# Mycolicibacterium smegmatis Mycothiol S-conjugate amidase (mca)

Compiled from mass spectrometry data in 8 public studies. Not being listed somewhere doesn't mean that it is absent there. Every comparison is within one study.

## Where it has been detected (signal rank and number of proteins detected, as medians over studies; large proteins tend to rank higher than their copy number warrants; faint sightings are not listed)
- cultured cells — no. 680 of 2800 (7 studies, 160 to 1000)

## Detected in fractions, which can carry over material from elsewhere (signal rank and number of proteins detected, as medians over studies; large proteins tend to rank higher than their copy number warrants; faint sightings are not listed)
- cultured cells, soluble fraction — no. 420 of 1600 (1 study)

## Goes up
- zinc-limited vs zinc-replete medium, in Mycolicibacterium smegmatis mc2155 wild-type cultures: 16x (n=3)